## Mus musculus Rbp1 (Retinol-binding protein 1)

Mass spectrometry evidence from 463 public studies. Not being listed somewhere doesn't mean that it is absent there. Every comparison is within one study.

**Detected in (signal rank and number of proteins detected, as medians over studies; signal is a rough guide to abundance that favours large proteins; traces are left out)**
Hepa 1-6 cells | rank 240 of 7800 (1 study)
hematopoietic progenitor cells | rank 240 of 6600 (1 study)
lung fibroblasts | rank 260 of 7100 (1 study)
aorta | rank 190 of 2800 (6 studies, 150 to 300)
skin fibroblasts | rank 270 of 5400 (1 study)
fetal liver HSPCs | rank 290 of 3800 (1 study)
neural progenitor cells | rank 250 of 2400 (3 studies, 140 to 1900)
neural retina | rank 420 of 6200 (2 studies, 390 to 440)
thoracic aorta | rank 350 of 4400 (2 studies, 310 to 400)
cardiac outflow tract | rank 430 of 6200 (1 study)
cochlea | rank 200 of 1300 (1 study)
pancreatic ductal adenocarcinoma xenograft (Homo sapiens with Mus musculus) | rank 310 of 2800 (1 study)
microglia | rank 490 of 7000 (3 studies, 86 to 3400)
brain endothelial cells | rank 440 of 4900 (4 studies, 330 to 560)
astrocytes | rank 550 of 6800 (2 studies, 490 to 620)
circle of Willis | rank 450 of 4000 (1 study)
superior mesenteric artery | rank 360 of 2400 (1 study)
pericytes | rank 580 of 5000 (1 study)
aortic root | rank 430 of 2400 (1 study)
cerebrospinal fluid | rank 370 of 1500 (6 studies, 160 to 450)
lens fiber cells | rank 480 of 2300 (1 study)
seminal vesicle | rank 250 of 560 (1 study)
renal proximal tubule cells | rank 470 of 2000 (1 study)
pancreatic epithelial cells | rank 780 of 5400 (1 study)
ovary | rank 890 of 6900 (2 studies, 700 to 1100)
lung | rank 790 of 5000 (21 studies, middle half 700 to 980)
intestine | rank 990 of 7600 (3 studies, 800 to 2200)
cornea | rank 360 of 1000 (2 studies, 360 to 370)
anterior presomitic mesoderm | rank 1000 of 7500 (1 study)
somites | rank 1000 of 7500 (1 study)
sciatic nerve | rank 930 of 5500 (6 studies, 720 to 1500)
aortic arch | rank 560 of 1900 (2 studies, 410 to 710)
trachea | rank 470 of 1300 (1 study)
retina | rank 830 of 3800 (14 studies, middle half 640 to 990)
cornea (Mus musculus with Homo sapiens) | rank 400 of 830 (1 study)
NIH-3T3 cells | rank 930 of 4300 (5 studies, 580 to 2000)
skin | rank 1100 of 5500 (2 studies, 590 to 1600)
blood plasma | rank 760 of 2400 (1 study)
tail tendon | rank 770 of 2300 (1 study)
prostate | rank 890 of 3100 (2 studies, 650 to 1100)
peripheral nerve | rank 880 of 2900 (1 study)
hematopoietic stem cells | rank 630 of 1500 (3 studies, 470 to 960)
hepatoma cells | rank 1500 of 8600 (1 study)
neuroblastoma tumor | rank 1500 of 8200 (2 studies, 1100 to 1900)
embryo head | rank 1500 of 7400 (1 study)
cortico-hippocampal neurons | rank 1100 of 3800 (1 study)
epididymal white adipose tissue | rank 1200 of 4800 (5 studies, 1000 to 1800)
embryonic cerebral cortex | rank 1400 of 6200 (2 studies, 1100 to 1600)
nucleus accumbens | rank 1100 of 3600 (2 studies, 1000 to 1100)
cortical thymic epithelial cells | rank 960 of 2900 (1 study)
diaphragm | rank 1400 of 6100 (1 study)
testis | rank 1400 of 5500 (8 studies, middle half 740 to 1700)
left atrium | rank 1300 of 5300 (2 studies, 690 to 2000)
embryo | rank 1400 of 5700 (1 study)
suprachiasmatic nucleus | rank 720 of 1500 (1 study)
AML12 cells | rank 1200 of 4100 (3 studies, 390 to 2400)
cortical cultures | rank 980 of 2700 (2 studies, 420 to 1500)
nucleus pulposus | rank 1300 of 4300 (1 study)
alveolar type 2 cells | rank 1200 of 3700 (1 study)
head | rank 1500 of 5800 (1 study)
iKras PDAC cells | rank 1400 of 5100 (1 study)
neural stem cells | rank 1600 of 6000 (2 studies, 1400 to 1700)
neocortex | rank 1500 of 5100 (1 study)
right atrium | rank 1500 of 5500 (2 studies, 850 to 2200)
gonadal adipose tissue | rank 1600 of 6400 (1 study)
stomach | rank 1800 of 7700 (3 studies, 940 to 1800)
lens | rank 1100 of 3100 (2 studies, 850 to 1400)
liver | rank 1400 of 4800 (84 studies, middle half 1000 to 2000)
liver sinusoidal endothelial cells | rank 1700 of 6500 (1 study)
posterior presomitic mesoderm | rank 1800 of 7400 (1 study)
dorsal root ganglion | rank 1900 of 7900 (3 studies, 1500 to 2400)
C2C12 myotubes | rank 1300 of 3600 (1 study)
lung tumor | rank 1500 of 5000 (2 studies, 710 to 2400)
cortical astrocytes | rank 1800 of 6500 (1 study)
forebrain | rank 1900 of 7600 (1 study)
blood progenitor cells | rank 2000 of 8300 (1 study)
tendon | rank 1400 of 3600 (1 study)
gonadal white adipocytes | rank 2000 of 7600 (1 study)
lung tumor-derived cells | rank 990 of 1800 (1 study)
cortex | rank 1500 of 4200 (3 studies, 1100 to 1800)
peritoneal mast cells | rank 1600 of 4700 (1 study)
cultured microglia | rank 2000 of 7000 (1 study)
muscle-tendon junction | rank 1400 of 3400 (1 study)
glomeruli | rank 2400 of 9700 (1 study)
spinal cord | rank 1400 of 3500 (3 studies, 1300 to 1800)
olfactory bulb | rank 1700 of 4800 (2 studies)
hypothalamus | rank 2000 of 6200 (6 studies, 1500 to 2200)
cortical cultures (Mus musculus with Human alphaherpesvirus 1) | rank 1600 of 4100 (1 study)
embryonic fibroblasts | rank 2000 of 6400 (10 studies, middle half 1300 to 3200)
gastruloids | rank 1700 of 4400 (1 study)
sperm | rank 1700 of 4200 (3 studies, 1600 to 1800)
submandibular gland | rank 1600 of 3900 (1 study)
right ventricle | rank 1900 of 4900 (3 studies, 1300 to 2000)
striatum | rank 2000 of 5700 (7 studies, 1700 to 4600)
skeletal muscle | rank 2000 of 5600 (4 studies, 1000 to 2900)
glomerulus | rank 1900 of 5100 (4 studies, 1100 to 2900)
retinal progenitor cells | rank 1900 of 4700 (1 study)
subcutaneous white adipose tissue | rank 2100 of 6100 (3 studies, 1600 to 3400)
kidney | rank 2100 of 5800 (20 studies, middle half 1800 to 2400)
brainstem | rank 2000 of 5000 (2 studies, 1300 to 2700)
brain | rank 2100 of 5500 (38 studies, middle half 1600 to 2400)
heart | rank 1900 of 4500 (20 studies, middle half 1500 to 2600)
mesangial cells | rank 1700 of 3500 (1 study)
thalamus | rank 2700 of 8800 (1 study)
cerebral cortex | rank 2400 of 6600 (9 studies, middle half 1600 to 2800)
hippocampus | rank 2000 of 4800 (31 studies, middle half 1600 to 2600)
cerebellum | rank 2300 of 6000 (9 studies, middle half 1600 to 3500)
sublingual gland | rank 1900 of 3900 (1 study)
left ventricle | rank 2100 of 4900 (4 studies, 1300 to 2700)
frontal cortex | rank 2200 of 5400 (2 studies, 2200 to 2300)
colon | rank 2400 of 6100 (6 studies, 1700 to 2800)
spermatogonia | rank 2600 of 7300 (1 study)
spermatocytes | rank 2600 of 7000 (1 study)
heart left ventricle | rank 2200 of 4600 (4 studies, 710 to 2500)
thymus | rank 2900 of 7900 (2 studies, 2400 to 3300)
cortical GFP-negative cells | rank 2000 of 3900 (2 studies)
hepatocytes | rank 2000 of 3900 (3 studies, 1700 to 4600)
granulosa cells | rank 1900 of 3200 (1 study)
ventral tegmental area | rank 1900 of 3200 (1 study)
midbrain | rank 2400 of 5100 (1 study)
jejunum | rank 3000 of 7600 (2 studies, 2400 to 3600)
forepaw | rank 2000 of 3500 (1 study)
visceral adipose tissue | rank 2800 of 6300 (2 studies, 2000 to 3500)
tibialis anterior muscle | rank 1900 of 3000 (1 study)
heart infarct border zone | rank 1900 of 2900 (1 study)
bEnd.3 cells | rank 2600 of 5600 (1 study)
reprogrammed hepatocytes | rank 2200 of 3800 (1 study)
corpus callosum | rank 2600 of 5100 (2 studies, 2500 to 2800)
spleen | rank 3300 of 8200 (6 studies, 2100 to 4300)
calvarial osteoblasts | rank 2600 of 4800 (1 study)
cortical neurons | rank 2900 of 5800 (6 studies, 1900 to 4500)
fibroblasts | rank 3100 of 6400 (2 studies, 1800 to 4400)
large intestine | rank 3300 of 7300 (1 study)
cortical neurons (Mus musculus with West Nile virus) | rank 2800 of 4800 (1 study)
round spermatids | rank 2900 of 5200 (1 study)
muscle | rank 2400 of 3500 (1 study)
embryonic stem cells | rank 3000 of 5100 (10 studies, middle half 2500 to 3300)
prefrontal cortex | rank 3300 of 6300 (2 studies, 3100 to 3500)
adipose tissue | rank 3400 of 6500 (1 study)
back skin | rank 2500 of 3600 (1 study)
pluripotent stem cells | rank 3500 of 7000 (1 study)
soleus muscle | rank 3000 of 4800 (5 studies, 1100 to 3200)
subcutaneous adipose tissue | rank 3400 of 6200 (2 studies, 2100 to 4700)
small intestine | rank 3400 of 6000 (2 studies, 3000 to 3700)
paw skin | rank 3600 of 6900 (2 studies, 3300 to 4000)
colon (Mus musculus with Citrobacter rodentium) | rank 3000 of 4700 (1 study)
pancreas | rank 3900 of 7400 (2 studies, 3700 to 4100)
kidney glomerulus | rank 4400 of 8800 (1 study)
kidney tubules | rank 3800 of 6600 (1 study)
cardiomyocytes | rank 3600 of 5800 (2 studies, 3500 to 3800)
brown adipose tissue | rank 4100 of 7000 (2 studies, 3100 to 5000)
lung adenocarcinoma cells | rank 3600 of 5500 (1 study)
pancreatic islets | rank 3900 of 5900 (3 studies, 2200 to 5600)
MH22a cells | rank 4300 of 6300 (1 study)

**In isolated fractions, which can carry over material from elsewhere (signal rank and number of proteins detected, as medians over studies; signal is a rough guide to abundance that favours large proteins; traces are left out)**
brain microvessels, microvascular fragments | rank 300 of 9100 (1 study)
3T3-J2 fibroblasts, culture medium | rank 200 of 1100 (1 study)
dental epithelium, nucleus | rank 320 of 2000 (1 study)
blood serum, VLDL | rank 240 of 960 (1 study)
lung, nuclear extract | rank 680 of 7400 (1 study)
9091 pancreatic cancer cells, culture medium | rank 450 of 2700 (1 study)
astrocytes, culture medium | rank 510 of 3400 (1 study)
early differentiated embryonic stem cells, chromatin | rank 620 of 4200 (1 study)
lung, soluble fraction | rank 420 of 1900 (1 study)
frontal cortex, synaptosomes | rank 570 of 3000 (1 study)
liver, nuclear extract | rank 920 of 6500 (1 study)
lung, insoluble fraction | rank 510 of 2000 (1 study)
liver, cytoplasm | rank 1000 of 6600 (1 study)
cortical cultures, culture medium (Mus musculus with Human alphaherpesvirus 1) | rank 700 of 2600 (1 study)
retina photoreceptor segments, photoreceptor segments | rank 790 of 3000 (1 study)
kidney, nuclear extract | rank 1300 of 7200 (1 study)
hippocampus, cytosol | rank 1500 of 7800 (1 study)
pancreas, soluble fraction | rank 1100 of 4000 (1 study)
lung, extracellular vesicles | rank 1100 of 3600 (1 study)
cerebral cortex, cytosol | rank 1900 of 8200 (1 study)

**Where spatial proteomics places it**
cytoplasm | liver

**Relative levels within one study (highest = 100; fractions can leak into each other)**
left atrium 100, right atrium 72, right ventricle 19, left ventricle 16
mesangial cells 100, podocytes 37
cultured microglia 100, microglia 36
liver 100, brain 83, kidney 56
lung 100, heart 70, liver 66, kidney 62, down to spleen 12
sciatic nerve 100, dorsal root ganglion 30, dorsal spinal cord 16, paw skin 10
fractions of neural stem cells: cytosol 100, whole 53, nucleus 6
septum 100, olfactory bulb 67, hippocampus 53, striatum 50, down to cerebellum 40

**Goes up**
trametinib plus nintedanib (3 days) vs untreated, in secreted proteins in concentrated culture supernatant of mouse 9091 pancreatic cancer cells: 2.2-fold (n=3)
trametinib plus nintedanib (7 days) vs untreated, in secreted proteins in concentrated culture supernatant of mouse 9091 pancreatic cancer cells: 2.8-fold (n=3)
5 uM corticosterone (24 h) vs medium control, in mouse brain endothelial bEnd.3 cells: 2-fold (n=5)
leukemia with heterozygous mutant IL7R vs control pro/pre-B cells, in sorted CD45-intermediate B220-intermediate IgM-negative pro- and pre-B cell precursors from bone marrow of mice: quantified only in IL7R het leukemia (n=3)
lysolecithin lesion at 7 dpi vs no injection, in corpus callosum of mice: 1.8-fold (n=4)
lysolecithin lesion at 14 dpi vs no injection, in corpus callosum of mice: 2.3-fold (n=5)
day 3 vs day 0 of reprogramming, wild-type, in mouse embryonic fibroblasts and early iPSC colonies during reprogramming with Yamanaka factors: 2.8-fold (n=3)
serum/LIF steady state vs 2iL ground state, in mouse E14Tg2a embryonic stem cells: 6.4-fold (n=3)
2iL to serum/LIF for 1 day vs 2iL, in mouse E14Tg2a embryonic stem cells: 1.7-fold (n=3)
2iL to serum/LIF for 7 days vs 2iL, in mouse E14Tg2a embryonic stem cells: 1.7-fold (n=3)
8 weeks high-fat diet vs 8 weeks regular chow, in epididymal visceral white adipose tissue of mice: 3.7-fold (n=5)
50 nM rapamycin (40 h) vs DMSO in Ctu1 knockout cells, in mouse EPP2 pancreatic cancer cells with doxycycline-induced Cas9: 1.7-fold (n=5)
50 nM rapamycin (40 h) vs DMSO in Elp3 knockout cells, in mouse EPP2 pancreatic cancer cells with doxycycline-induced Cas9: 2.7-fold (n=5)
RDEB vs wild type, 3-4 weeks old, in forepaws of mice: 2.3-fold (n=3)
RDEB vs wild type, 10 weeks old, in forepaws of mice: 3.9-fold (n=3)
72 h vs 0 h, in mouse embryonic stem cell-derived gastruloids: 8-fold (n=3)
96 h vs 0 h, in mouse embryonic stem cell-derived gastruloids: 13-fold (n=3)
120 h vs 0 h, in mouse embryonic stem cell-derived gastruloids: 9.8-fold (n=3)
48 h vs 0 h, in mouse embryonic stem cell-derived gastruloids: 2.3-fold (n=3)
heterozygous Chchd10 mutant knock-in vs wild type, in heart tissue of mice: 1.4-fold (n=4)
AAV wild-type Rbm20 vs PBS, in wild-type mice, in hearts of mice: 2.3-fold (n=4)
Rbm20 P635L knock-in vs wild type, in NP-40 soluble fraction of left ventricles of 14-17 week old mice: 1.5-fold (n=6)
Rbm20 R636Q knock-in vs wild type, in NP-40 soluble fraction of left ventricles of 14-17 week old mice: 1.3-fold (n=6)
TGFB1 vs untreated, in wild-type hepatocytes, in conditioned medium (secretome) of cultured wild-type mouse hepatocytes: 2.7-fold (n=4)
TGFB1 vs untreated, in c-Rel knockout hepatocytes, in conditioned medium (secretome) of cultured c-Rel knockout mouse hepatocytes: 2.6-fold (n=4)
Nrf2 knockout vs wild type, in hippocampus of mice: 1.6-fold (n=6)
unilateral ureteral obstruction vs sham operation, in kidney of adult mice: 14-fold (n=5)
liver-specific Uox knockout vs control, in kidney of mice with hepatocyte-specific Uox deletion and control mice: 2.1-fold (n=6)
postnatal day 30 vs postnatal day 1, wild type, in whole lenses of postnatal day 30 C57BL/6J mice vs whole lenses of postnatal day 1 C57BL/6J mice: 2.3-fold (n=3)
DEN-induced tumor vs saline-treated liver, in mitochondria isolated from liver of adult C3H/HeJ mice: 4.4-fold (n=8)
DEN-induced tumor vs nontumor tissue of DEN-treated mice, in mitochondria isolated from liver of adult C3H/HeJ mice: 3-fold (n=9)
Apc/Smad4 intestinal cancer cachexia vs wild-type littermates, females, in liver of C57BL/6N-background mice: 2.3-fold (n=2)
Apc/Smad4 intestinal cancer cachexia vs wild-type littermates, males, in liver of C57BL/6N-background mice: 2.2-fold (n=2)
SEKI melanoma xenograft cachexia vs tumour-free controls, females, in liver of BALB/c nude mice: 1.9-fold (n=2)
SEKI melanoma xenograft cachexia vs tumour-free controls, males, in liver of BALB/c nude mice: 1.7-fold (n=2)
CCl4 vs olive oil control, in liver of male C57BL/6 mice: 1.6-fold (n=3)
hepatocyte Tsc1 knockout with RagA GTP vs wild type, in livers of adult female mice after 24 h fasting: 2.5-fold (n=4)
advanced NASH (fibrotic) vs normal, in liver of mice: 1.8-fold (n=8)
high-fat diet vs regular chow diet, 6 months, in liver of Ldlr-deficient mice: 1.6-fold (n=6)
liver-specific Lonp1 knockout vs wild type, in liver of mice: 2.9-fold (n=3)
hepatocyte-specific Atg7 knockout vs control, in cytoplasmic fraction of livers from 3-month-old C57BL/6 mice: 4.4-fold
C26 tumour-bearing cachexia vs PBS control, both vehicle-treated, in liver of adult male CD2F1 mice: 1.6-fold (n=4)
fast food-mimicking diet vs low-fat diet, both at 22 °C for 24 weeks, in liver of adult male mice: 1.9-fold (n=6)
tirapazamine-resistant subline (kept in 5 µM tirapazamine) vs parental line, in mouse MH22a hepatoma cells: 1.4-fold (n=3)
valinomycin with oleic acid vs valinomycin alone, in mouse NIH-3T3 fibroblasts: quantified only in Valinomycin + oleic acid (n=3)
Erk1 R84H vs wild-type Erk1, day 3, in NIH3T3 mouse fibroblast stable clones expressing human Erk1: 2.2-fold (n=3)
beta-cell Vps41 knockout vs floxed control, in pancreatic islets of female mice: 5-fold (n=3)
treated vs untreated, in proximal colon of mice: 2.1-fold (n=8)
AdipoR1 knockout vs wild type, in neural retina of mice: 1.6-fold (n=6)
rd10 retinal degeneration vs wild type, both dark-reared, in retina of dark-reared C57BL/6J mice at about postnatal day 37: 2-fold (n=4)
rd10 retinal degeneration vs wild type, in retinas of young adult C57BL/6J mice raised in the dark until P28 then in cyclic light: 2.2-fold (n=6)
Pkp2 conditional knockout vs control, in right ventricle of mice: 1.8-fold (n=5)
retinoic acid (36 h) vs untreated, in in vitro cultured undifferentiated spermatogonia from mouse testis: 1.5-fold (n=3)
corneal abrasion (18 h) vs basal, in Pax6+/+ mice, in tears of adult female mice: 1.6-fold (n=5)
human aromatase overexpression (AROM+) vs wild type, in testis of 11-month-old male mice: 2.7-fold (n=3)
Mov10l1 conditional knockout vs littermate control, in testes of adult mice: 2.3-fold (n=5)
NHWD870 (4 mg/kg, 3 weeks) vs untreated, in testis of six-week-old male C57 mice: 1.4-fold (n=3)
pathogenic Th2 (TSLP + anti-GITR) vs classical Th2 polarisation, in HDAC1 knockout cells, in in vitro polarised CD4+ T cells from spleen and lymph nodes of mice: 3-fold (n=4)
proximal tubule megalin deletion vs Cre-negative control, before cardiac arrest and CPR, in 24 h urine collections from adult LRP2(fl/fl);apoE-Cre mice: 3.8-fold (n=2)
old (20 months) vs young (3 months), in ventricular septum of male C57BL/6J mice: quantified only in SepV old (n=5)

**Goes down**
angiotensin II infusion vs saline, in aorta segments of adult male Apoe-/- mice: 1.8-fold (n=48)
angiotensin II infusion vs saline, in aorta segments of adult male Ldlr-/- mice: 1.8-fold (n=48)
high-fat diet vs regular chow diet, 6 months, in aorta of Ldlr-deficient mice: 1.8-fold (n=4)
4 weeks vs 1 week of age, in brain of C57BL/6J mice: 1.6-fold (n=9)
CYLD-deficient vs wild-type, day 3 of reprogramming, in mouse embryonic fibroblasts and early iPSC colonies during reprogramming with Yamanaka factors: 1.7-fold (n=3)
Clpp knockout vs control, both with non-targeting siRNA, in immortalized mouse embryonic fibroblasts: quantified only in control (n=3)
Clpp knockout plus Lonp1 knockdown vs control, in immortalized mouse embryonic fibroblasts: quantified only in control (n=3)
CLPP siRNA vs control, both treated with 1.5 mM IMT for 48 h, in mouse embryonic fibroblasts: 1.6-fold (n=4)
2iL to serum/LIF for 3 days vs 2iL, in mouse E14Tg2a embryonic stem cells: 3.2-fold (n=3)
wild-type Citrobacter rodentium infection vs uninfected, in intestinal epithelial cells isolated from the colon of mice: 2.1-fold (n=2)
4 weeks vs 1 week of age, in kidney of C57BL/6J mice: 4.1-fold (n=10)
Slc33a1 knockout with empty vector vs Slc33a1 cDNA add-back, in Slc33a1 knockout KPK mouse lung cancer cells: 1.8-fold (n=3)
NPLC0393 vs no NPLC0393, both with CCl4, in liver of male C57BL/6 mice: 1.4-fold (n=3)
4 weeks vs 1 week of age, in liver of C57BL/6J mice: 1.8-fold (n=10)
Suox knockout vs wild type, in liver of mice: 1.8-fold (n=5)
ACE2 knockout vs wild type, in liver of adult mice: 1.4-fold (n=4)
IgE and IL-33 vs untreated, in cultured primary mouse mast cells: quantified only in untreated (n=4)
IgE, IL-4 and IL-33 vs untreated, in cultured primary mouse mast cells: 1.9-fold (n=4)
Mettl9 knockout vs wild type, in neural stem cells differentiated in culture from mouse E14 embryonic stem cells: 2.2-fold (n=3)
valinomycin vs vehicle, in mouse NIH-3T3 fibroblasts: quantified only in DMSO control (n=3)
14-week-old vs 4-week-old females, in paw skin (dermis and epidermis) of C57BL/6J mice: 1.7-fold (n=4)
24 h 2D culture of primary hepatocytes vs whole liver, in primary hepatocytes isolated from liver of adult male C57BL/6NTac mice and 2D-cultured vs liver of adult male C57BL/6NTac mice: 3.7-fold (n=8)
zygotene vs leptotene spermatocytes, in sorted male germ cells from mouse testis: 1.6-fold (n=3)

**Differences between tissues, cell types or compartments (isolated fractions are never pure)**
isolated brain endothelial cells vs full brain tissue, in Mus musculus: 3.4-fold higher (n=4)
GFP-positive interneurons vs GFP-negative cells, both sham, in Mus musculus: 1.5-fold lower (n=6)
cTECs vs mTECs, in Mus musculus: 2.2-fold higher (n=3)
dorsal spinal cord vs dorsal root ganglia, in Mus musculus: 1.7-fold lower (n=6)
GFP-positive vs reporter-negative cells, in FACS-sorted cells from mouse embryonic stem cell-derived gastruloids: 2.4-fold higher (n=3)
kidney vs brain, in Mus musculus: 1.5-fold lower (n=2)
kidney vs liver, ZT4, in Mus musculus nuclear extract: 1.5-fold lower (n=3)
left atrium vs left ventricle, in heart tissue of mice: 5.5-fold higher (n=3)
lung vs liver, ZT7, in Mus musculus nuclear extract: 2.7-fold higher (n=3)
mesangial cells vs endothelial cells, in Mus musculus: quantified only in mesangial (n=5)
nucleus vs whole cell input, in mouse neural stem cells: 8.1-fold lower (n=4)
nucleus vs cytosol, in mouse neural stem cells: 16-fold lower (n=4)
sorted mast cells vs total peritoneal exudate cells, in Mus musculus: 11-fold higher (n=6)
outer nuclear layer vs photoreceptor segments, in control mice, in Mus musculus: 1.9-fold lower (n=6)
right atrium vs right ventricle, in heart tissue of mice: 3.8-fold higher (n=3)
tendon vs central muscle, in soleus muscle of mice, dissected into parts: 3.8-fold higher (n=4)